**Trypanosoma cruzi Kinesin-like protein (TCDM_02185)**

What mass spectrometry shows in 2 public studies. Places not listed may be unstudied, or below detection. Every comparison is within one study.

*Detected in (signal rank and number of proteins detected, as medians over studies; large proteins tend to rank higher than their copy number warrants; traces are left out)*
cultured cells (Trypanosoma cruzi with Rattus norvegicus): rank 100 of 3100 (1 study)
cultured cells: rank 640 of 3400 (2 studies, 580 to 700)

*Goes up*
metacyclic trypomastigotes vs epimastigotes — Trypanosoma cruzi Sylvio X10 metacyclic trypomastigotes purified from culture vs Trypanosoma cruzi Sylvio X10 epimastigotes from axenic culture — 2.1x (n=4)
amastigotes vs epimastigotes — Trypanosoma cruzi Sylvio X10 amastigotes purified from infected H9-C2 cardiomyocyte cultures vs Trypanosoma cruzi Sylvio X10 epimastigotes from axenic culture — 3.8x (n=4)